**Mannitol-specific phosphotransferase enzyme IIA component (mtlF) in Bacillus subtilis**

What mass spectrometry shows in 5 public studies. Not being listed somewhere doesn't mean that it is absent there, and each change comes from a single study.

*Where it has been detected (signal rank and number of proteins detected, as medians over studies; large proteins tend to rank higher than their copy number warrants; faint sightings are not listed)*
* cultured cells — no. 290 of 1800 (4 studies, 92 to 1200)
* pellicle biofilm — no. 850 of 2500 (1 study)

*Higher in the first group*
* ymcA deletion vs wild type, late exponential phase, in Bacillus subtilis 168 cells grown in LB: 2.9x (n=4)

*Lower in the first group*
* 3% ethanol (60 min) vs untreated, in Bacillus subtilis PY79 wild-type cells: 2.2x (n=3)
* 3% ethanol (60 min) vs untreated, in stressosome deletion strain, in Bacillus subtilis PY79 cells with clean deletion of rsbRA-rsbS and all other stressosome components: 2.1x (n=3)
* 3% ethanol (60 min) vs untreated, in rsbRA/rsbS stop-codon strain, in Bacillus subtilis PY79 cells with stop codons in rsbRA and rsbS and deletion of other stressosome components: 1.9x (n=3)
* 20 h vs 8 h of biofilm growth, in pellicle biofilm of Bacillus subtilis NCIB 3610: 2.1x (n=3)
* 32 h vs 8 h of biofilm growth, in pellicle biofilm of Bacillus subtilis NCIB 3610: 4.2x (n=3)